== Hordeum vulgare M0WVV5 (Uncharacterized protein) ==

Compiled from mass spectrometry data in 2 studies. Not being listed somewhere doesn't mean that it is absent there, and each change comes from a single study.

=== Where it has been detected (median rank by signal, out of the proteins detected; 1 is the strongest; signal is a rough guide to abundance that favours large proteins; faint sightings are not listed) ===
root; #310 of 1900 (1 study)
shoot; #460 of 1800 (1 study)
root tip; #1100 of 3900 (1 study)

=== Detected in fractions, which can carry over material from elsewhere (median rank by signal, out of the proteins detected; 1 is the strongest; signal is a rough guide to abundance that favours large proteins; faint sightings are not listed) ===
root tip, chromosome-depleted fraction; #840 of 4200 (1 study)